COASY Coenzyme A synthase in Macaca fascicularis

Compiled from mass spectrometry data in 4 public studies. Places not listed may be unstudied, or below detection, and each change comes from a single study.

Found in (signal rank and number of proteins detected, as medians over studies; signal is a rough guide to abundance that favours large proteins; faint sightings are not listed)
sperm | rank 720 of 1500 (1 study)
liver | rank 1500 of 4300 (1 study)
cerebral cortex | rank 2400 of 5300 (1 study)
spinal cord | rank 2600 of 5200 (1 study)

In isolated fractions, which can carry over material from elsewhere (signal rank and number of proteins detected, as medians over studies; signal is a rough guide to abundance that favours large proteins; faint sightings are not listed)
cerebral cortex, synaptosomes | rank 1500 of 7900 (1 study)